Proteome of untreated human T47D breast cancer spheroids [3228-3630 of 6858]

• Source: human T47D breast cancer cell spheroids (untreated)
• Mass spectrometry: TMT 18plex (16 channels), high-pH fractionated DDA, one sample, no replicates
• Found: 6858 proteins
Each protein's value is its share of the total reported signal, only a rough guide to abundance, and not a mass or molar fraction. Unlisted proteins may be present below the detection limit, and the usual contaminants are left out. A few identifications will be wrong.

| rank | symbol | protein name | abundance (ppm) |
| --- | --- | --- | --- |
| 3228 | CARHSP1 | Calcium-regulated heat-stable protein 1 | 40 |
| 3229 | SEPHS1 | Selenide, water dikinase 1 | 40 |
| 3230 | EIF2AK4 | eIF-2-alpha kinase GCN2 | 40 |
| 3231 | TRIO | Triple functional domain protein | 40 |
| 3232 | TTC19 | Tetratricopeptide repeat protein 19, mitochondrial | 39 |
| 3233 | RNMT | mRNA cap guanine-N(7) methyltransferase | 39 |
| 3234 | PLA2G15 | Lysosomal phospholipase A and acyltransferase | 39 |
| 3235 | TOMM7 | Mitochondrial import receptor subunit TOM7 homolog | 39 |
| 3236 | DHRS7B | Dehydrogenase/reductase SDR family member 7B | 39 |
| 3237 | INPP4B | Inositol polyphosphate 4-phosphatase type II | 39 |
| 3238 | ZNF217 | Zinc finger protein 217 | 39 |
| 3239 | APAF1 | Apoptotic protease-activating factor 1 | 39 |
| 3240 | RABGGTA | Geranylgeranyl transferase type-2 subunit alpha | 39 |
| 3241 | BICD2 | Protein bicaudal D homolog 2 | 39 |
| 3242 | MAP1S | Microtubule-associated protein 1S | 39 |
| 3243 | COX7A2L | Cytochrome c oxidase subunit 7A2-like, mitochondrial | 39 |
| 3244 | COPS8 | COP9 signalosome complex subunit 8 | 39 |
| 3245 | SETDB1 | Histone-lysine N-methyltransferase SETDB1 | 39 |
| 3246 | MBD2 | Methyl-CpG-binding domain protein 2 | 39 |
| 3247 | TXN2 | Thioredoxin, mitochondrial | 39 |
| 3248 | ZFYVE1 | Zinc finger FYVE domain-containing protein 1 | 39 |
| 3249 | CDYL | Chromodomain Y-like protein | 39 |
| 3250 | LUC7L | Putative RNA-binding protein Luc7-like 1 | 39 |
| 3251 | CIAO1 | Probable cytosolic iron-sulfur protein assembly protein CIAO1 | 39 |
| 3252 | UQCC1 | Ubiquinol-cytochrome c reductase complex assembly factor 1 | 39 |
| 3253 | UFM1 | Ubiquitin-fold modifier 1 | 39 |
| 3254 | STX8 | Syntaxin-8 | 39 |
| 3255 | HOMER3 | Homer protein homolog 3 | 39 |
| 3256 | PPP6R1 | Serine/threonine-protein phosphatase 6 regulatory subunit 1 | 39 |
| 3257 | C17orf75 | Protein Njmu-R1 | 39 |
| 3258 | PLGRKT | Plasminogen receptor (KT) | 39 |
| 3259 | RRP8 | Ribosomal RNA-processing protein 8 | 39 |
| 3260 | CCDC134 | Coiled-coil domain-containing protein 134 | 39 |
| 3261 | GBP1 | Guanylate-binding protein 1 | 39 |
| 3262 | DOCK5 | Dedicator of cytokinesis protein 5 | 39 |
| 3263 | KIF23 | Kinesin-like protein KIF23 | 39 |
| 3264 | ZFP91 | E3 ubiquitin-protein ligase ZFP91 | 39 |
| 3265 | THG1L | Probable tRNA(His) guanylyltransferase | 39 |
| 3266 | COMMD5 | COMM domain-containing protein 5 | 39 |
| 3267 | PDF | Peptide deformylase, mitochondrial | 38 |
| 3268 | PFDN4 | Prefoldin subunit 4 | 38 |
| 3269 | ACOT4 | Peroxisomal succinyl-coenzyme A thioesterase | 38 |
| 3270 | WASH2P | WAS protein family homolog 2 | 38 |
| 3271 | NIP7 | 60S ribosome subunit biogenesis protein NIP7 homolog | 38 |
| 3272 | ELMO2 | Engulfment and cell motility protein 2 | 38 |
| 3273 | ZFYVE16 | Zinc finger FYVE domain-containing protein 16 | 38 |
| 3274 | SIRT1 | NAD-dependent protein deacetylase sirtuin-1 | 38 |
| 3275 | PLCG2 | 1-phosphatidylinositol 4,5-bisphosphate phosphodiesterase gamma-2 | 38 |
| 3276 | PGK2 | Phosphoglycerate kinase 2 | 38 |
| 3277 | MROH1 | Maestro heat-like repeat-containing protein family member 1 | 38 |
| 3278 | PRRC2B | Protein PRRC2B | 38 |
| 3279 | BCKDHA | 2-oxoisovalerate dehydrogenase subunit alpha, mitochondrial | 38 |
| 3280 | NCBP2AS2 | Protein NCBP2AS2 | 38 |
| 3281 | UCHL3 | Ubiquitin carboxyl-terminal hydrolase isozyme L3 | 38 |
| 3282 | CKS1B | Cyclin-dependent kinases regulatory subunit 1 | 38 |
| 3283 | RDH14 | Retinol dehydrogenase 14 | 38 |
| 3284 | ERCC6L | DNA excision repair protein ERCC-6-like | 38 |
| 3285 | EPN1 | Epsin-1 | 38 |
| 3286 | PAK1IP1 | p21-activated protein kinase-interacting protein 1 | 38 |
| 3287 | USP32 | Ubiquitin carboxyl-terminal hydrolase 32 | 38 |
| 3288 | GLT8D1 | Glycosyltransferase 8 domain-containing protein 1 | 38 |
| 3289 | LSR | Lipolysis-stimulated lipoprotein receptor | 38 |
| 3290 | ARMC8 | Armadillo repeat-containing protein 8 | 38 |
| 3291 | UBXN6 | UBX domain-containing protein 6 | 38 |
| 3292 | CBR3 | Carbonyl reductase [NADPH] 3 | 38 |
| 3293 | BRAT1 | Integrator complex assembly factor BRAT1 | 38 |
| 3294 | MCRIP1 | Mapk-regulated corepressor-interacting protein 1 | 38 |
| 3295 | AP3S1 | AP-3 complex subunit sigma-1 | 38 |
| 3296 | SNRPD1 | Small nuclear ribonucleoprotein Sm D1 | 38 |
| 3297 | HERC1 | Probable E3 ubiquitin-protein ligase HERC1 | 38 |
| 3298 | PPP4C | Serine/threonine-protein phosphatase 4 catalytic subunit | 38 |
| 3299 | BRD8 | Bromodomain-containing protein 8 | 38 |
| 3300 | ZC3HC1 | Zinc finger C3HC-type protein 1 | 38 |
| 3301 | OCRL | Inositol polyphosphate 5-phosphatase OCRL | 37 |
| 3302 | GDAP2 | Ganglioside-induced differentiation-associated protein 2 | 37 |
| 3303 | SULT1A1 | Sulfotransferase 1A1 | 37 |
| 3304 | GTF2H4 | General transcription factor IIH subunit 4 | 37 |
| 3305 | SLC25A12 | Electrogenic aspartate/glutamate antiporter SLC25A12, mitochondrial | 37 |
| 3306 | NDUFA5 | NADH dehydrogenase [ubiquinone] 1 alpha subcomplex subunit 5 | 37 |
| 3307 | HCCS | Holocytochrome c-type synthase | 37 |
| 3308 | MAPK4 | Mitogen-activated protein kinase 4 | 37 |
| 3309 | SUMO3 | Small ubiquitin-related modifier 3 | 37 |
| 3310 | NCAPD3 | Condensin-2 complex subunit D3 | 37 |
| 3311 | DPYD | Dihydropyrimidine dehydrogenase [NADP(+)] | 37 |
| 3312 | MED14 | Mediator of RNA polymerase II transcription subunit 14 | 37 |
| 3313 | IFI35 | Interferon-induced 35 kDa protein | 37 |
| 3314 | NDUFAF1 | Complex I intermediate-associated protein 30, mitochondrial | 37 |
| 3315 | GNA13 | Guanine nucleotide-binding protein subunit alpha-13 | 37 |
| 3316 | RUFY2 | RUN and FYVE domain-containing protein 2 | 37 |
| 3317 | CST3 | Cystatin-C | 37 |
| 3318 | NHSL3 | NHS-like protein 3 | 37 |
| 3319 | MGST1 | Microsomal glutathione S-transferase 1 | 37 |
| 3320 | HERC2 | E3 ubiquitin-protein ligase HERC2 | 37 |
| 3321 | PPP1R18 | Phostensin | 37 |
| 3322 | GTF2E1 | General transcription factor IIE subunit 1 | 37 |
| 3323 | ACTR1B | Beta-centractin | 37 |
| 3324 | KIF20A | Kinesin-like protein KIF20A | 37 |
| 3325 | MRPL10 | Large ribosomal subunit protein uL10m | 37 |
| 3326 | FAM120B | Constitutive coactivator of peroxisome proliferator-activated receptor gamma | 37 |
| 3327 | PEX1 | Peroxisomal ATPase PEX1 | 37 |
| 3328 | HELZ | Probable helicase with zinc finger domain | 36 |
| 3329 | MRPL20 | Large ribosomal subunit protein bL20m | 36 |
| 3330 | TSC1 | Hamartin | 36 |
| 3331 | THOC6 | THO complex subunit 6 | 36 |
| 3332 | FNBP4 | Formin-binding protein 4 | 36 |
| 3333 | TVP23C | Golgi apparatus membrane protein TVP23 homolog C | 36 |
| 3334 | ACSL4 | Long-chain-fatty-acid--CoA ligase 4 | 36 |
| 3335 | RWDD1 | RWD domain-containing protein 1 | 36 |
| 3336 | TRIM56 | E3 ubiquitin-protein ligase TRIM56 | 36 |
| 3337 | RTL8B | Retrotransposon Gag-like protein 8B | 36 |
| 3338 | LEO1 | RNA polymerase-associated protein LEO1 | 36 |
| 3339 | STX4 | Syntaxin-4 | 36 |
| 3340 | BRD3 | Bromodomain-containing protein 3 | 36 |
| 3341 | TUSC3 | Dolichyl-diphosphooligosaccharide--protein glycosyltransferase subunit TUSC3 | 36 |
| 3342 | MRPL50 | Large ribosomal subunit protein mL50 | 36 |
| 3343 | SNRPD3 | Small nuclear ribonucleoprotein Sm D3 | 36 |
| 3344 | KIAA0319L | Dyslexia-associated protein KIAA0319-like protein | 36 |
| 3345 | PDCL3 | Phosducin-like protein 3 | 36 |
| 3346 | CCNB1 | G2/mitotic-specific cyclin-B1 | 36 |
| 3347 | RAB3D | Ras-related protein Rab-3D | 36 |
| 3348 | RMND1 | Required for meiotic nuclear division protein 1 homolog | 36 |
| 3349 | NECAP2 | Adaptin ear-binding coat-associated protein 2 | 36 |
| 3350 | ENSEMBL:ENSBTAP00000032840 | (Bos taurus) similar to apolipoprotein B, partial | 36 |
| 3351 | GABARAP | Gamma-aminobutyric acid receptor-associated protein | 36 |
| 3352 | COQ6 | Ubiquinone biosynthesis monooxygenase COQ6, mitochondrial | 36 |
| 3353 | MAP7D1 | MAP7 domain-containing protein 1 | 36 |
| 3354 | KAT7 | Histone acetyltransferase KAT7 | 36 |
| 3355 | CLDN3 | Claudin-3 | 36 |
| 3356 | SNX30 | Sorting nexin-30 | 36 |
| 3357 | KIFC1 | Kinesin-like protein KIFC1 | 36 |
| 3358 | TMEM165 | Putative divalent cation/proton antiporter TMEM165 | 36 |
| 3359 | EDEM3 | ER degradation-enhancing alpha-mannosidase-like protein 3 | 36 |
| 3360 | IFIT5 | Interferon-induced protein with tetratricopeptide repeats 5 | 36 |
| 3361 | NCOR1 | Nuclear receptor corepressor 1 | 36 |
| 3362 | POLR2C | DNA-directed RNA polymerase II subunit RPB3 | 36 |
| 3363 | ERGIC2 | Endoplasmic reticulum-Golgi intermediate compartment protein 2 | 36 |
| 3364 | PPP1R8 | Nuclear inhibitor of protein phosphatase 1 | 36 |
| 3365 | SPAG5 | Sperm-associated antigen 5 | 36 |
| 3366 | METAP1 | Methionine aminopeptidase 1 | 36 |
| 3367 | ERLEC1 | Endoplasmic reticulum lectin 1 | 36 |
| 3368 | PREB | Guanine nucleotide-exchange factor SEC12 | 36 |
| 3369 | FANCD2 | Fanconi anemia group D2 protein | 36 |
| 3370 | SAMD4B | Protein Smaug homolog 2 | 36 |
| 3371 | TMEM9 | Proton-transporting V-type ATPase complex assembly regulator TMEM9 | 36 |
| 3372 | HK2 | Hexokinase-2 | 36 |
| 3373 | CYB561 | Transmembrane ascorbate-dependent reductase CYB561 | 36 |
| 3374 | EGFR | Epidermal growth factor receptor | 36 |
| 3375 | OTUD7B | OTU domain-containing protein 7B | 36 |
| 3376 | PRODH | Proline dehydrogenase 1, mitochondrial | 36 |
| 3377 | PHF6 | PHD finger protein 6 | 35 |
| 3378 | PANK4 | 4'-phosphopantetheine phosphatase | 35 |
| 3379 | AGK | Acylglycerol kinase, mitochondrial | 35 |
| 3380 | TM7SF2 | Delta(14)-sterol reductase TM7SF2 | 35 |
| 3381 | RAB34 | Ras-related protein Rab-34 | 35 |
| 3382 | CD151 | CD151 antigen | 35 |
| 3383 | KNOP1 | Lysine-rich nucleolar protein 1 | 35 |
| 3384 | RNF14 | E3 ubiquitin-protein ligase RNF14 | 35 |
| 3385 | LRRC57 | Leucine-rich repeat-containing protein 57 | 35 |
| 3386 | SNAPIN | SNARE-associated protein Snapin | 35 |
| 3387 | ENPP1 | Ectonucleotide pyrophosphatase/phosphodiesterase family member 1 | 35 |
| 3388 | PCYOX1L | Prenylcysteine oxidase 1-like | 35 |
| 3389 | GRN | Progranulin | 35 |
| 3390 | NOSIP | Nitric oxide synthase-interacting protein | 35 |
| 3391 | GIT2 | ARF GTPase-activating protein GIT2 | 35 |
| 3392 | NEDD4 | E3 ubiquitin-protein ligase NEDD4 | 35 |
| 3393 | MCMBP | Mini-chromosome maintenance complex-binding protein | 35 |
| 3394 | FBXL18 | F-box/LRR-repeat protein 18 | 35 |
| 3395 | TRAPPC11 | Trafficking protein particle complex subunit 11 | 35 |
| 3396 | MGAT1 | Alpha-1,3-mannosyl-glycoprotein 2-beta-N-acetylglucosaminyltransferase | 35 |
| 3397 | SLC35B2 | Adenosine 3'-phospho 5'-phosphosulfate transporter 1 | 35 |
| 3398 | MLPH | Melanophilin | 35 |
| 3399 | NOL7 | U3 small nucleolar RNA-associated protein NOL7 | 35 |
| 3400 | COQ5 | 2-methoxy-6-polyprenyl-1,4-benzoquinol methylase, mitochondrial | 35 |
| 3401 | REPS1 | RalBP1-associated Eps domain-containing protein 1 | 35 |
| 3402 | DDX31 | ATP-dependent DNA helicase DDX31 | 35 |
| 3403 | LYRM4 | LYR motif-containing protein 4 | 35 |
| 3404 | BAG1 | BAG family molecular chaperone regulator 1 | 35 |
| 3405 | NMRAL1 | NmrA-like family domain-containing protein 1 | 35 |
| 3406 | SRI | Sorcin | 35 |
| 3407 | CBX4 | E3 SUMO-protein ligase CBX4 | 35 |
| 3408 | MAK16 | Protein MAK16 homolog | 35 |
| 3409 | FARS2 | Phenylalanine--tRNA ligase, mitochondrial | 35 |
| 3410 | LRRC8A | Volume-regulated anion channel subunit LRRC8A | 35 |
| 3411 | MRI1 | Methylthioribose-1-phosphate isomerase | 35 |
| 3412 | MRPL48 | Large ribosomal subunit protein mL48 | 35 |
| 3413 | POLR1D | DNA-directed RNA polymerases I and III subunit RPAC2 | 35 |
| 3414 | NAGA | Alpha-N-acetylgalactosaminidase | 35 |
| 3415 | TBC1D17 | TBC1 domain family member 17 | 35 |
| 3416 | ENDOD1 | Endonuclease domain-containing 1 protein | 35 |
| 3417 | PRPF39 | Pre-mRNA-processing factor 39 | 35 |
| 3418 | SLC35E1 | Solute carrier family 35 member E1 | 35 |
| 3419 | OGFOD1 | Prolyl 3-hydroxylase OGFOD1 | 35 |
| 3420 | TMCO3 | Transmembrane and coiled-coil domain-containing protein 3 | 35 |
| 3421 | IRF6 | Interferon regulatory factor 6 | 35 |
| 3422 | RANBP6 | Ran-binding protein 6 | 35 |
| 3423 | PIGU | GPI-anchor transamidase component PIGU | 35 |
| 3424 | PPIH | Peptidyl-prolyl cis-trans isomerase H | 35 |
| 3425 | CHCHD6 | MICOS complex subunit MIC25 | 35 |
| 3426 | CDS2 | Phosphatidate cytidylyltransferase 2 | 35 |
| 3427 | WARS2 | Tryptophan--tRNA ligase, mitochondrial | 35 |
| 3428 | RNF114 | E3 ubiquitin-protein ligase RNF114 | 35 |
| 3429 | CDK5 | Cyclin-dependent kinase 5 | 35 |
| 3430 | HECTD3 | E3 ubiquitin-protein ligase HECTD3 | 34 |
| 3431 | PLIN2 | Perilipin-2 | 34 |
| 3432 | DNAJC1 | DnaJ homolog subfamily C member 1 | 34 |
| 3433 | SHROOM2 | Protein Shroom2 | 34 |
| 3434 | NOP53 | Ribosome biogenesis protein NOP53 | 34 |
| 3435 | ME1 | NADP-dependent malic enzyme | 34 |
| 3436 | CWC15 | Spliceosome-associated protein CWC15 homolog | 34 |
| 3437 | PPP2R3A | Serine/threonine-protein phosphatase 2A regulatory subunit B'' subunit alpha | 34 |
| 3438 | RRP7A | Ribosomal RNA-processing protein 7 homolog A | 34 |
| 3439 | GIT1 | ARF GTPase-activating protein GIT1 | 34 |
| 3440 | WDR87 | WD repeat-containing protein 87 | 34 |
| 3441 | C11orf68 | UPF0696 protein C11orf68 | 34 |
| 3442 | TAOK3 | Serine/threonine-protein kinase TAO3 | 34 |
| 3443 | ARID1B | AT-rich interactive domain-containing protein 1B | 34 |
| 3444 | TRMT1 | tRNA (guanine(26)-N(2))-dimethyltransferase | 34 |
| 3445 | LDLR | Low-density lipoprotein receptor | 34 |
| 3446 | USP28 | Ubiquitin carboxyl-terminal hydrolase 28 | 34 |
| 3447 | SMARCAD1 | SWI/SNF-related matrix-associated actin-dependent regulator of chromatin subfamily A containing DEAD/H box 1 | 34 |
| 3448 | NOB1 | RNA-binding protein NOB1 | 34 |
| 3449 | TAP1 | Antigen peptide transporter 1 | 34 |
| 3450 | PDRG1 | p53 and DNA damage-regulated protein 1 | 34 |
| 3451 | FAM177A1 | Protein FAM177A1 | 34 |
| 3452 | TTC9C | Tetratricopeptide repeat protein 9C | 34 |
| 3453 | APH1A | Gamma-secretase subunit APH-1A | 34 |
| 3454 | TRMT1L | tRNA (guanine(27)-N(2))-dimethyltransferase | 34 |
| 3455 | QDPR | Dihydropteridine reductase | 34 |
| 3456 | BCCIP | BRCA2 and CDKN1A-interacting protein | 34 |
| 3457 | AURKB | Aurora kinase B | 34 |
| 3458 | CHD1 | Chromodomain-helicase-DNA-binding protein 1 | 34 |
| 3459 | LAS1L | Ribosomal biogenesis protein LAS1L | 34 |
| 3460 | KIF3A | Kinesin-like protein KIF3A | 34 |
| 3461 | PBLD | Phenazine biosynthesis-like domain-containing protein | 34 |
| 3462 | CHMP7 | Charged multivesicular body protein 7 | 34 |
| 3463 | ICMT | Protein-S-isoprenylcysteine O-methyltransferase | 34 |
| 3464 | RHOG | Rho-related GTP-binding protein RhoG | 34 |
| 3465 | TMEM63A | Mechanosensitive cation channel TMEM63A | 34 |
| 3466 | METTL16 | RNA N(6)-adenosine-methyltransferase METTL16 | 34 |
| 3467 | VEZT | Vezatin | 34 |
| 3468 | PRPSAP1 | Phosphoribosyl pyrophosphate synthase-associated protein 1 | 34 |
| 3469 | RSU1 | Ras suppressor protein 1 | 34 |
| 3470 | MRPS6 | Small ribosomal subunit protein bS6m | 34 |
| 3471 | PTPRK | Receptor-type tyrosine-protein phosphatase kappa | 34 |
| 3472 | ATP5F1D | ATP synthase F(1) complex subunit delta, mitochondrial | 34 |
| 3473 | RNASEH2A | Ribonuclease H2 subunit A | 34 |
| 3474 | IL6ST | Interleukin-6 receptor subunit beta | 33 |
| 3475 | KMT2A | Histone-lysine N-methyltransferase 2A | 33 |
| 3476 | SDC2 | Syndecan-2 | 33 |
| 3477 | CLIC6 | Chloride intracellular channel protein 6 | 33 |
| 3478 | BCL2L1 | Bcl-2-like protein 1 | 33 |
| 3479 | PAXX | Protein PAXX | 33 |
| 3480 | TRMT5 | tRNA (guanine(37)-N(1))-methyltransferase | 33 |
| 3481 | RMC1 | Regulator of MON1-CCZ1 complex | 33 |
| 3482 | MEN1 | Menin | 33 |
| 3483 | HMG20A | High mobility group protein 20A | 33 |
| 3484 | XRCC4 | DNA repair protein XRCC4 | 33 |
| 3485 | PAAF1 | Proteasomal ATPase-associated factor 1 | 33 |
| 3486 | ANKRD28 | Serine/threonine-protein phosphatase 6 regulatory ankyrin repeat subunit A | 33 |
| 3487 | RBM6 | RNA-binding protein 6 | 33 |
| 3488 | DENND10 | DENN domain-containing protein 10 | 33 |
| 3489 | SLC12A9 | Solute carrier family 12 member 9 | 33 |
| 3490 | DNMBP | Dynamin-binding protein | 33 |
| 3491 | OGFOD2 | 2-oxoglutarate and iron-dependent oxygenase domain-containing protein 2 | 33 |
| 3492 | SLC67A1 | Solute carrier family 67 member A1 | 33 |
| 3493 | ZC3HAV1L | Zinc finger CCCH-type antiviral protein 1-like | 33 |
| 3494 | LYRM7 | Complex III assembly factor LYRM7 | 33 |
| 3495 | ABCB7 | Iron-sulfur clusters transporter ABCB7, mitochondrial | 33 |
| 3496 | URM1 | Ubiquitin-related modifier 1 | 33 |
| 3497 | ABI1 | Abl interactor 1 | 33 |
| 3498 | ALG6 | Dolichyl pyrophosphate Man9GlcNAc2 alpha-1,3-glucosyltransferase | 33 |
| 3499 | CKS2 | Cyclin-dependent kinases regulatory subunit 2 | 33 |
| 3500 | RPL22 | Large ribosomal subunit protein eL22 | 33 |
| 3501 | CD59 | CD59 glycoprotein | 33 |
| 3502 | CZIB | CXXC motif containing zinc binding protein | 33 |
| 3503 | IRAK4 | Interleukin-1 receptor-associated kinase 4 | 33 |
| 3504 | PTPN6 | Tyrosine-protein phosphatase non-receptor type 6 | 33 |
| 3505 | PIH1D1 | PIH1 domain-containing protein 1 | 33 |
| 3506 | SLC27A1 | Long-chain fatty acid transport protein 1 | 33 |
| 3507 | NGLY1 | Peptide-N(4)-(N-acetyl-beta-glucosaminyl)asparagine amidase | 33 |
| 3508 | TYW1 | S-adenosyl-L-methionine-dependent tRNA 4-demethylwyosine synthase TYW1 | 33 |
| 3509 | USE1 | Vesicle transport protein USE1 | 33 |
| 3510 | HIKESHI | Protein Hikeshi | 33 |
| 3511 | RBP7 | Retinoid-binding protein 7 | 33 |
| 3512 | RPF2 | Ribosome production factor 2 homolog | 33 |
| 3513 | KGD4 | Alpha-ketoglutarate dehydrogenase component 4 | 33 |
| 3514 | TBC1D4 | TBC1 domain family member 4 | 33 |
| 3515 | MOSPD2 | Motile sperm domain-containing protein 2 | 33 |
| 3516 | SCRN3 | Secernin-3 | 33 |
| 3517 | BRI3BP | BRI3-binding protein | 32 |
| 3518 | ACAD8 | Isobutyryl-CoA dehydrogenase, mitochondrial | 32 |
| 3519 | LSM7 | U6 snRNA-associated Sm-like protein LSm7 | 32 |
| 3520 | ARHGEF16 | Rho guanine nucleotide exchange factor 16 | 32 |
| 3521 | WDR70 | WD repeat-containing protein 70 | 32 |
| 3522 | UBAP2 | Ubiquitin-associated protein 2 | 32 |
| 3523 | VAMP7 | Vesicle-associated membrane protein 7 | 32 |
| 3524 | RBM5 | RNA-binding protein 5 | 32 |
| 3525 | SQSTM1 | Sequestosome-1 | 32 |
| 3526 | TMEM245 | Transmembrane protein 245 | 32 |
| 3527 | TPRKB | EKC/KEOPS complex subunit TPRKB | 32 |
| 3528 | ZNRD2 | Protein ZNRD2 | 32 |
| 3529 | ELP6 | Elongator complex protein 6 | 32 |
| 3530 | RNF181 | E3 ubiquitin-protein ligase RNF181 | 32 |
| 3531 | TMEM192 | Transmembrane protein 192 | 32 |
| 3532 | CRELD2 | Protein disulfide isomerase CRELD2 | 32 |
| 3533 | DCAF6 | DDB1- and CUL4-associated factor 6 | 32 |
| 3534 | MAEA | E3 ubiquitin-protein transferase MAEA | 32 |
| 3535 | USP30 | Ubiquitin carboxyl-terminal hydrolase 30 | 32 |
| 3536 | GK | Glycerol kinase | 32 |
| 3537 | MTHFSD | Methenyltetrahydrofolate synthase domain-containing protein | 32 |
| 3538 | GPATCH4 | G patch domain-containing protein 4 | 32 |
| 3539 | TAOK2 | Serine/threonine-protein kinase TAO2 | 32 |
| 3540 | MYO1E | Unconventional myosin-Ie | 32 |
| 3541 | FHIP2A | FHF complex subunit HOOK interacting protein 2A | 32 |
| 3542 | CWC27 | Spliceosome-associated protein CWC27 homolog | 32 |
| 3543 | LCLAT1 | Lysocardiolipin acyltransferase 1 | 32 |
| 3544 | IRF3 | Interferon regulatory factor 3 | 32 |
| 3545 | ANKRD50 | Ankyrin repeat domain-containing protein 50 | 32 |
| 3546 | NAB2 | NGFI-A-binding protein 2 | 32 |
| 3547 | SUPV3L1 | ATP-dependent RNA helicase SUPV3L1, mitochondrial | 32 |
| 3548 | CFL2 | Cofilin-2 | 32 |
| 3549 | ITCH | E3 ubiquitin-protein ligase Itchy homolog | 32 |
| 3550 | PPIL3 | Peptidyl-prolyl cis-trans isomerase-like 3 | 32 |
| 3551 | RFT1 | Man(5)GlcNAc(2)-PP-dolichol translocation protein RFT1 | 32 |
| 3552 | FUT8 | Alpha-(1,6)-fucosyltransferase | 32 |
| 3553 | ERH | Enhancer of rudimentary homolog | 32 |
| 3554 | CEP250 | Centrosome-associated protein CEP250 | 32 |
| 3555 | EMG1 | Ribosomal RNA small subunit methyltransferase NEP1 | 32 |
| 3556 | DGKZ | Diacylglycerol kinase zeta | 32 |
| 3557 | MYO10 | Unconventional myosin-X | 32 |
| 3558 | NOL9 | Polynucleotide 5'-hydroxyl-kinase NOL9 | 32 |
| 3559 | DDX39A | ATP-dependent RNA helicase DDX39A | 32 |
| 3560 | DYNC2H1 | Cytoplasmic dynein 2 heavy chain 1 | 32 |
| 3561 | MAP4K5 | Mitogen-activated protein kinase kinase kinase kinase 5 | 32 |
| 3562 | CCDC90B | Coiled-coil domain-containing protein 90B, mitochondrial | 32 |
| 3563 | NAXD | ATP-dependent (S)-NAD(P)H-hydrate dehydratase | 32 |
| 3564 | RAD1 | Cell cycle checkpoint protein RAD1 | 32 |
| 3565 | PALS2 | Protein PALS2 | 32 |
| 3566 | ARMC9 | LisH domain-containing protein ARMC9 | 32 |
| 3567 | MPZL1 | Myelin protein zero-like protein 1 | 32 |
| 3568 | SLC50A1 | Sugar transporter SWEET1 | 31 |
| 3569 | ITPRID2 | Protein ITPRID2 | 31 |
| 3570 | PALM2AKAP2 | PALM2-AKAP2 fusion protein | 31 |
| 3571 | TAF7 | Transcription initiation factor TFIID subunit 7 | 31 |
| 3572 | SYTL2 | Synaptotagmin-like protein 2 | 31 |
| 3573 | MRM1 | rRNA methyltransferase 1, mitochondrial | 31 |
| 3574 | CEBPB | CCAAT/enhancer-binding protein beta | 31 |
| 3575 | DGLUCY | D-glutamate cyclase, mitochondrial | 31 |
| 3576 | IMPACT | Protein IMPACT | 31 |
| 3577 | BTAF1 | TATA-binding protein-associated factor 172 | 31 |
| 3578 | SENP3 | Sentrin-specific protease 3 | 31 |
| 3579 | FRA10AC1 | Protein FRA10AC1 | 31 |
| 3580 | ANAPC2 | Anaphase-promoting complex subunit 2 | 31 |
| 3581 | PPP2CA | Serine/threonine-protein phosphatase 2A catalytic subunit alpha isoform | 31 |
| 3582 | GATA3 | Trans-acting T-cell-specific transcription factor GATA-3 | 31 |
| 3583 | GPR89B | Golgi pH regulator B | 31 |
| 3584 | PPM1B | Protein phosphatase 1B | 31 |
| 3585 | TOMM20 | Mitochondrial import receptor subunit TOM20 homolog | 31 |
| 3586 | PSEN1 | Presenilin-1 | 31 |
| 3587 | INTS9 | Integrator complex subunit 9 | 31 |
| 3588 | ATF1 | Cyclic AMP-dependent transcription factor ATF-1 | 31 |
| 3589 | GALNT6 | Polypeptide N-acetylgalactosaminyltransferase 6 | 31 |
| 3590 | MRPL24 | Large ribosomal subunit protein uL24m | 31 |
| 3591 | PON2 | Serum paraoxonase/arylesterase 2 | 31 |
| 3592 | ALKBH5 | RNA demethylase ALKBH5 | 31 |
| 3593 | ARID4B | AT-rich interactive domain-containing protein 4B | 31 |
| 3594 | FAM107B | Protein FAM107B | 31 |
| 3595 | RECQL5 | ATP-dependent DNA helicase Q5 | 31 |
| 3596 | COIL | Coilin | 31 |
| 3597 | ZMYM4 | Zinc finger MYM-type protein 4 | 31 |
| 3598 | CYC1 | Cytochrome c1, heme protein, mitochondrial | 31 |
| 3599 | CAMK2G | Calcium/calmodulin-dependent protein kinase type II subunit gamma | 31 |
| 3600 | AURKA | Aurora kinase A | 31 |
| 3601 | TRAPPC10 | Trafficking protein particle complex subunit 10 | 31 |
| 3602 | ADD3 | Gamma-adducin | 31 |
| 3603 | GAN | Gigaxonin | 31 |
| 3604 | TMEM209 | Transmembrane protein 209 | 31 |
| 3605 | ZNF512B | Zinc finger protein 512B | 31 |
| 3606 | PLBD1 | Phospholipase B-like 1 | 31 |
| 3607 | FAM120C | Constitutive coactivator of PPAR-gamma-like protein 2 | 31 |
| 3608 | ABCB10 | ATP-binding cassette sub-family B member 10, mitochondrial | 31 |
| 3609 | SIDT2 | SID1 transmembrane family member 2 | 31 |
| 3610 | NDUFAF3 | NADH dehydrogenase [ubiquinone] 1 alpha subcomplex assembly factor 3 | 31 |
| 3611 | RPA2 | Replication protein A 32 kDa subunit | 31 |
| 3612 | PHKG2 | Phosphorylase b kinase gamma catalytic chain, liver/testis isoform | 31 |
| 3613 | SPART | Spartin | 31 |
| 3614 | SLC25A19 | Mitochondrial thiamine pyrophosphate carrier | 31 |
| 3615 | NUDT16 | U8 snoRNA-decapping enzyme | 31 |
| 3616 | TP53RK | EKC/KEOPS complex subunit TP53RK | 31 |
| 3617 | HDGFL3 | Hepatoma-derived growth factor-related protein 3 | 31 |
| 3618 | ANAPC5 | Anaphase-promoting complex subunit 5 | 31 |
| 3619 | SPECC1L | Cytospin-A | 31 |
| 3620 | MPHOSPH10 | U3 small nucleolar ribonucleoprotein protein MPP10 | 31 |
| 3621 | SSR1 | Translocon-associated protein subunit alpha | 31 |
| 3622 | UBE2T | Ubiquitin-conjugating enzyme E2 T | 31 |
| 3623 | NECTIN4 | Nectin-4 | 31 |
| 3624 | C2orf76 | UPF0538 protein C2orf76 | 30 |
| 3625 | DRAP1 | Dr1-associated corepressor | 30 |
| 3626 | ZNF281 | Zinc finger protein 281 | 30 |
| 3627 | DUS2 | tRNA-dihydrouridine(20) synthase [NAD(P)+]-like | 30 |
| 3628 | VPS13D | Intermembrane lipid transfer protein VPS13D | 30 |
| 3629 | DMAP1 | DNA methyltransferase 1-associated protein 1 | 30 |
| 3630 | PTEN | Phosphatidylinositol 3,4,5-trisphosphate 3-phosphatase and dual-specificity protein phosphatase PTEN | 30 |